# Compounds identified in a raw green chili pepper (Capsicum annuum) ethanol extract by LC-MS/MS

Raw green chili peppers were extracted with ethanol and profiled by reversed-phase LC-MS/MS in positive ion mode. Compounds were named by spectral library matching, so the list is a small and selective subset of the fruit's metabolites.

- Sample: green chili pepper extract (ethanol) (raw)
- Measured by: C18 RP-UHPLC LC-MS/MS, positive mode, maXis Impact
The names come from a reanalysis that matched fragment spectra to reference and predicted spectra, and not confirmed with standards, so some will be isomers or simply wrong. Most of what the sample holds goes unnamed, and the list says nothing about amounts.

- Diferuloylputrescine
- Feruloylputrescine
- Feruloyltyramine
- Tryptophan
- Tyrosine
- Tyrosyl-proline

Three hydroxycinnamic acid amides were matched: feruloylputrescine, diferuloylputrescine and feruloyltyramine. Feruloyltyramine is a known constituent of Capsicum fruits.